# Armadillo repeat containing 8 (ARMC8) in Chlorocebus sabaeus

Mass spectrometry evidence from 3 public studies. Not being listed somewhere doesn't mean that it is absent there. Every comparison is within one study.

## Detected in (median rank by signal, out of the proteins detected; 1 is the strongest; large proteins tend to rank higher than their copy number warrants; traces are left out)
* Vero E6 cells | rank 1800 of 5100 (2 studies, 1200 to 2400)
* Vero E6 cells (Chlorocebus sabaeus with Severe acute respiratory syndrome coronavirus 2) | rank 1800 of 5200 (2 studies, 1100 to 2600)
* COS-7 cells | rank 3100 of 7900 (1 study)